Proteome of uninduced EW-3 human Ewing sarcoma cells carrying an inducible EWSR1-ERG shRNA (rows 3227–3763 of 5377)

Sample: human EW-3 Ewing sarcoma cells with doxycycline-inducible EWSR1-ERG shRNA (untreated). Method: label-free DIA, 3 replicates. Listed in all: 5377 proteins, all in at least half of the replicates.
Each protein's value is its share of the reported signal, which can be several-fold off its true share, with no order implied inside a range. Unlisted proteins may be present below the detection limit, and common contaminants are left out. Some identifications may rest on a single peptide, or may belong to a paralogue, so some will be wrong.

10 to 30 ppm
AAR2 [Q9Y312]; AATF [Q9NY61]; ABCD1 [P33897]; ABHD16A [O95870]; ABI2 [Q9NYB9]; ACAD11 [Q709F0]; ACAD8 [Q9UKU7]; ACADSB [P45954]; ACAP2 [Q15057]; ACP2 [P11117]; ACSL4 [O60488]; ACTB [P60709]; ADAMTS4 [O75173]; ADGRG2 [Q8IZP9]; ADPGK [Q9BRR6]; AGMAT [Q9BSE5]; AGO2 [Q9UKV8]; AGPAT1 [Q99943]; AGTRAP [Q6RW13].
AK4 [P27144]; AKAP1 [Q92667]; AKAP13 [Q12802]; AKAP17A [Q02040]; ALDH6A1 [Q02252]; ALG3 [Q92685]; AMPD3 [Q01432]; ANAPC4 [Q9UJX5]; ANKRD17 [O75179]; ANKRD35 [Q8N283]; ANKRD44 [Q8N8A2]; APIP [Q96GX9]; ARFGEF1 [Q9Y6D6]; ARFGEF2 [Q9Y6D5]; ARFIP1 [P53367]; ARHGAP30 [Q7Z6I6]; ARHGAP4 [P98171]; ARHGEF6 [Q15052]; ARHGEF7 [Q14155].
ARL6IP5 [O75915]; ARPIN [Q7Z6K5]; ASAP1 [Q9ULH1]; ASCC1 [Q8N9N2]; ASCC2 [Q9H1I8]; ATAD3B [Q5T9A4]; ATG7 [O95352]; ATL1 [Q8WXF7]; ATP2B1 [P20020]; ATP4A [P20648]; ATP6AP1 [Q15904]; ATP6V1F [Q16864]; BABAM2 [Q9NXR7]; BCAR1 [P56945]; BLVRB [P30043]; BOLA2 [Q9H3K6]; BPI [P17213]; BRCC3 [P46736]; BRD1 [O95696].
BRD3 [Q15059]; BRD4 [O60885]; C11orf68 [Q9H3H3]; C17orf75 [Q9HAS0]; C2CD2 [Q9Y426]; C9orf78 [Q9NZ63]; CACUL1 [Q86Y37]; CARMIL2 [Q6F5E8]; CASP7 [P55210]; CBL [P22681]; CBX8 [Q9HC52]; CC2D1A [Q6P1N0]; CCDC12 [Q8WUD4]; CCDC28A [Q8IWP9]; CCDC80 [Q76M96]; CCDC88C [Q9P219]; CCDC90B [Q9GZT6]; CCNB1 [P14635]; CCNK [O75909].
CDH5 [P33151]; CDIPT [O14735]; CDK11B [P21127]; CDK13 [Q14004]; CDK5 [Q00535]; CEBPB [P17676]; CFAP74 [Q9C0B2]; CGGBP1 [Q9UFW8]; CHAF1B [Q13112]; CHCHD6 [Q9BRQ6]; CHID1 [Q9BWS9]; CHMP1B [Q7LBR1]; CHMP3 [Q9Y3E7]; CIAO1 [O76071]; CIP2A [Q8TCG1]; CLEC3B [P05452]; CMAS [Q8NFW8]; CMSS1 [Q9BQ75]; CMTR1 [Q8N1G2].
CNBP [P62633]; CNPY3 [Q9BT09]; CNTNAP1 [P78357]; CNTRL [Q7Z7A1]; COA3 [Q9Y2R0]; COIL [P38432]; COL16A1 [Q07092]; COMMD8 [Q9NX08]; COMMD9 [Q9P000]; COQ5 [Q5HYK3]; COX20 [Q5RI15]; COX5A [P20674]; CPSF4 [O95639]; CREB1 [P16220]; CRELD1 [Q96HD1]; CSRP3 [P50461]; CTCF [P49711]; CTDP1 [Q9Y5B0]; CTIF [O43310].
CTNNA2 [P26232]; CTSC [P53634]; CWC22 [Q9HCG8]; CZIB [Q9NWV4]; DAGLB [Q8NCG7]; DAPK1 [P53355]; DBT [P11182]; DCAF13 [Q9NV06]; DCUN1D5 [Q9BTE7]; DDT [P30046]; DDX10 [Q13206]; DDX20 [Q9UHI6]; DDX41 [Q9UJV9]; DDX60L [Q5H9U9]; DENND2A [Q9ULE3]; DICER1 [Q9UPY3]; DLC1 [Q96QB1]; DMBT1 [Q9UGM3]; DNAAF10 [Q96MX6].
DNMT3A [Q9Y6K1]; DPAGT1 [Q9H3H5]; DUSP3 [P51452]; DVL2 [O14641]; DYNLL2 [Q96FJ2]; DYNLRB1 [Q9NP97]; DYNLT1 [P63172]; EBP [Q15125]; ECD [O95905]; EHMT1 [Q9H9B1]; EI24 [O14681]; EIF4ENIF1 [Q9NRA8]; EIPR1 [Q53HC9]; ELMO2 [Q96JJ3]; ELOA [Q14241]; EML1 [O00423]; ENDOG [Q14249]; ENPP1 [P22413]; ENY2 [Q9NPA8].
EPPK1 [P58107]; ERCC2 [P18074]; ERG28 [Q9UKR5]; ESCO2 [Q56NI9]; ETHE1 [O95571]; EXOSC4 [Q9NPD3]; EYA3 [Q99504]; FADD [Q13158]; FAM114A2 [Q9NRY5]; FAM76A [Q8TAV0]; FASTKD2 [Q9NYY8]; FGR [P09769]; FHIP2A [Q5W0V3]; FHL1 [Q13642]; FKBP9 [O95302]; FLT1 [P17948]; FN3KRP [Q9HA64]; FNBP4 [Q8N3X1]; FOXRED1 [Q96CU9].
FRYL [O94915]; FSAF1 [Q8NDD1]; FTSJ1 [Q9UET6]; FYTTD1 [Q96QD9]; GABARAPL2 [P60520]; GALE [Q14376]; GBP2 [P32456]; GBP3 [Q9H0R5]; GCLM [P48507]; GDAP1 [Q8TB36]; GFM2 [Q969S9]; GGCX [P38435]; GHDC [Q8N2G8]; GLMN [Q92990]; GNG2 [P59768]; GOLPH3 [Q9H4A6]; GOPC [Q9HD26]; GPSM1 [Q86YR5]; GPX7 [Q96SL4].
GPX8 [Q8TED1]; GSTT1 [P30711]; GTF2E2 [P29084]; GTF2F2 [P13984]; GTPBP10 [A4D1E9]; GTSE1 [Q9NYZ3]; H1-1 [Q02539]; HDAC6 [Q9UBN7]; HDDC2 [Q7Z4H3]; HDHD2 [Q9H0R4]; HERC2 [O95714]; HMGCL [P35914]; HSD17B11 [Q8NBQ5]; HSD17B7 [P56937]; HSF1 [Q00613]; HYPK [Q9NX55]; IBA57 [Q5T440]; IDH3G [P51553]; IFT172 [Q9UG01].
IGBP1 [P78318]; IGF1R [P08069]; IMP3 [Q9NV31]; IMP4 [Q96G21]; INA [Q16352]; INPP4A [Q96PE3]; INTS13 [Q9NVM9]; INTS9 [Q9NV88]; IQSEC1 [Q6DN90]; IRF3 [Q14653]; ISOC1 [Q96CN7]; ISY1 [Q9ULR0]; ITGA2 [P17301]; ITGB8 [P26012]; ITK [Q08881]; ITPK1 [Q13572]; JAGN1 [Q8N5M9]; JPT2 [Q9H910]; KDM2A [Q9Y2K7].
KIF21A [Q7Z4S6]; KIF2C [Q99661]; KIFC1 [Q9BW19]; KIRREL1 [Q96J84]; KMT2C [Q8NEZ4]; L2HGDH [Q9H9P8]; L3HYPDH [Q96EM0]; L3MBTL3 [Q96JM7]; LAGE3 [Q14657]; LAMA2 [P24043]; LDAH [Q9H6V9]; LENG9 [Q96B70]; LEO1 [Q8WVC0]; LGALS3 [P17931]; LIN7A [O14910]; LMAN2L [Q9H0V9]; LNPEP [Q9UIQ6]; LRPAP1 [P30533]; LRSAM1 [Q6UWE0].
LUZP1 [Q86V48]; LYRM7 [Q5U5X0]; MAB21L4 [Q08AI8]; MACROD1 [Q9BQ69]; MAGED1 [Q9Y5V3]; MAGT1 [Q9H0U3]; MAP4K2 [Q12851]; MAP7D3 [Q8IWC1]; MAPK9 [P45984]; MARF1 [Q9Y4F3]; MARK2 [Q7KZI7]; MBNL1 [Q9NR56]; MBP [P02686]; MDK [P21741]; MED1 [Q15648]; MEX3A [A1L020]; MFN2 [O95140]; MGA [Q8IWI9]; MMP14 [P50281].
MMRN2 [Q9H8L6]; MON2 [Q7Z3U7]; MORC2 [Q9Y6X9]; MPRIP [Q6WCQ1]; MRPL18 [Q9H0U6]; MRPL20 [Q9BYC9]; MRPL27 [Q9P0M9]; MRPL34 [Q9BQ48]; MRPL40 [Q9NQ50]; MRPL55 [Q7Z7F7]; MRPS10 [P82664]; MRPS15 [P82914]; MRPS25 [P82663]; MRPS35 [P82673]; MRPS6 [P82932]; MSH3 [P20585]; MSRA [Q9UJ68]; MT-ND3 [P03897]; MTA3 [Q9BTC8].
MTPN [P58546]; MYADM [Q96S97]; MYCBP2 [O75592]; MYD88 [Q99836]; MYO1A [Q9UBC5]; NAA35 [Q5VZE5]; NAB2 [Q15742]; NACC1 [Q96RE7]; NAIP [Q13075]; NBAS [A2RRP1]; NCOA6 [Q14686]; NCOR1 [O75376]; NCS1 [P62166]; NDC1 [Q9BTX1]; NDUFA3 [O95167]; NDUFA6 [P56556]; NDUFAF3 [Q9BU61]; NDUFS5 [O43920]; NECAP1 [Q8NC96].
NENF [Q9UMX5]; NEO1 [Q92859]; NFKBIB [Q15653]; NFRKB [Q6P4R8]; NFYA [P23511]; NFYC [Q13952]; NHERF1 [O14745]; NIBAN1 [Q9BZQ8]; NISCH [Q9Y2I1]; NMD3 [Q96D46]; NMRAL1 [Q9HBL8]; NOC3L [Q8WTT2]; NOL10 [Q9BSC4]; NOP10 [Q9NPE3]; NOP16 [Q9Y3C1]; NOP9 [Q86U38]; NSMCE4A [Q9NXX6]; NT5C3A [Q9H0P0]; NUBP1 [P53384].
NUDCD2 [Q8WVJ2]; NUDT16L1 [Q9BRJ7]; NUP37 [Q8NFH4]; OCRL [Q01968]; ODR4 [Q5SWX8]; OLFML3 [Q9NRN5]; ORC4 [O43929]; OSBPL10 [Q9BXB5]; OTULIN [Q96BN8]; OXA1L [Q15070]; PACS1 [Q6VY07]; PACSIN2 [Q9UNF0]; PAK4 [O96013]; PALB2 [Q86YC2]; PARD3B [Q8TEW8]; PARP14 [Q460N5]; PARVA [Q9NVD7]; PATL1 [Q86TB9]; PAXBP1 [Q9Y5B6].
PDF [Q9HBH1]; PDHX [O00330]; PDLIM5 [Q96HC4]; PEF1 [Q9UBV8]; PEX5 [P50542]; PEX6 [Q13608]; PHAX [Q9H814]; PIGK [Q92643]; PIH1D1 [Q9NWS0]; PIK3CB [P42338]; PIK3R4 [Q99570]; PLCH2 [O75038]; PLEKHO1 [Q53GL0]; PLEKHO2 [Q8TD55]; PLIN2 [Q99541]; PLP2 [Q04941]; PLXNA4 [Q9HCM2]; PNMA2 [Q9UL42]; POLR1E [Q9GZS1].
POLR3A [O14802]; POLR3B [Q9NW08]; PPAN [Q9NQ55]; PPIL3 [Q9H2H8]; PPP1R18 [Q6NYC8]; PPP2CB [P62714]; PPP6R2 [O75170]; PRCC [Q92733]; PREPL [Q4J6C6]; PRKACA [P17612]; PRKACB [P22694]; PRKAR2B [P31323]; PRKCA [P17252]; PRMT8 [Q9NR22]; PRNP [P04156]; PROM1 [O43490]; PRUNE1 [Q86TP1]; PSMG1 [O95456]; PTBP3 [O95758].
PTDSS1 [P48651]; PTGIS [Q16647]; PTPRB [P23467]; PTPRS [Q13332]; PUM2 [Q8TB72]; PXN [P49023]; PYCR2 [Q96C36]; RAB23 [Q9ULC3]; RAB2B [Q8WUD1]; RAB4A [P20338]; RAB9A [P51151]; RALBP1 [Q15311]; RAP1B [P61224]; RAPGEF6 [Q8TEU7]; RB1 [P06400]; RBPJ [Q06330]; REEP5 [Q00765]; RENBP [P51606]; RFX1 [P22670].
RHOC [P08134]; RIOK1 [Q9BRS2]; RNF114 [Q9Y508]; RNF123 [Q5XPI4]; RNF2 [Q99496]; RPE65 [Q16518]; RPL37 [P61927]; RPS19BP1 [Q86WX3]; RPS6KA3 [P51812]; RPS6KB1 [P23443]; RSL24D1 [Q9UHA3]; RSRC2 [Q7L4I2]; RTF2 [Q9BY42]; RWDD4 [Q6NW29]; SAMD4B [Q5PRF9]; SAMHD1 [Q9Y3Z3]; SBF1 [O95248]; SCAF1 [Q9H7N4]; SDE2 [Q6IQ49].
SDF4 [Q9BRK5]; SELENOM [Q8WWX9]; SENP3 [Q9H4L4]; SEPTIN3 [Q9UH03]; SERPINA5 [P05154]; SH3D19 [Q5HYK7]; SH3PXD2A [Q5TCZ1]; SIRT1 [Q96EB6]; SLC25A20 [O43772]; SLC38A7 [Q9NVC3]; SLC41A3 [Q96GZ6]; SLMAP [Q14BN4]; SMAP2 [Q8WU79]; SMPD1 [P17405]; SMPD4 [Q9NXE4]; SMYD5 [Q6GMV2]; SNAP23 [O00161]; SNAP29 [O95721]; SPAG5 [Q96R06].
SPIN1 [Q9Y657]; SPOUT1 [Q5T280]; SPR [P35270]; SPTB [P11277]; SQLE [Q14534]; SQSTM1 [Q13501]; SRC [P12931]; SRP19 [P09132]; STAG1 [Q8WVM7]; STK39 [Q9UEW8]; STX16 [O14662]; STX8 [Q9UNK0]; SUFU [Q9UMX1]; SULT2B1 [O00204]; SURF6 [O75683]; SV2A [Q7L0J3]; SYNRG [Q9UMZ2]; SYTL1 [Q8IYJ3]; TAB1 [Q15750].
TACC2 [O95359]; TACC3 [Q9Y6A5]; TAF1A [Q15573]; TAF6L [Q9Y6J9]; TAX1BP3 [O14907]; TBC1D13 [Q9NVG8]; TCAF1 [Q9Y4C2]; TCF12 [Q99081]; TEX2 [Q8IWB9]; TEX264 [Q9Y6I9]; TFB2M [Q9H5Q4]; THUMPD3 [Q9BV44]; TIGAR [Q9NQ88]; TIMELESS [Q9UNS1]; TIMM21 [Q9BVV7]; TIPARP [Q7Z3E1]; TMA16 [Q96EY4]; TMCO1 [Q9UM00]; TMEM106B [Q9NUM4].
TMEM11 [P17152]; TMEM160 [Q9NX00]; TMEM192 [Q8IY95]; TMEM230 [Q96A57]; TMEM263 [Q8WUH6]; TMEM70 [Q9BUB7]; TMEM87A [Q8NBN3]; TOM1L2 [Q6ZVM7]; TOMM7 [Q9P0U1]; TOP3B [O95985]; TOR1AIP2 [Q8NFQ8]; TP53BP2 [Q13625]; TPBG [Q13641]; TPRKB [Q9Y3C4]; TRAF3IP3 [Q9Y228]; TRIM21 [P19474]; TRIM24 [O15164]; TRIM5 [Q9C035]; TRIR [Q9BQ61].
TRMT2B [Q96GJ1]; TRUB1 [Q8WWH5]; TTC14 [Q96N46]; TTC28 [Q96AY4]; TTC5 [Q8N0Z6]; TUBGCP2 [Q9BSJ2]; TUSC3 [Q13454]; TXLNG [Q9NUQ3]; TXNDC9 [O14530]; TXNRD2 [Q9NNW7]; UBAP1 [Q9NZ09]; UBAP2 [Q5T6F2]; UBE2Q1 [Q7Z7E8]; UBE3C [Q15386]; UBL5 [Q9BZL1]; UCK2 [Q9BZX2]; UPF3B [Q9BZI7]; USP28 [Q96RU2]; USP34 [Q70CQ2].
UTP18 [Q9Y5J1]; VAMP7 [P51809]; VASN [Q6EMK4]; VCAN [P13611]; VIPAS39 [Q9H9C1]; VMP1 [Q96GC9]; VPS25 [Q9BRG1]; VPS35L [Q7Z3J2]; VPS50 [Q96JG6]; VPS53 [Q5VIR6]; WDFY4 [Q6ZS81]; WDR46 [O15213]; WDR81 [Q562E7]; WLS [Q5T9L3]; WNT5A [P41221]; XPNPEP3 [Q9NQH7]; YPEL5 [P62699]; ZC3H7A [Q8IWR0]; ZCCHC3 [Q9NUD5].
ZFP91 [Q96JP5]; ZMAT2 [Q96NC0]; ZNF512 [Q96ME7]; ZNF598 [Q86UK7]; ZNFX1 [Q9P2E3].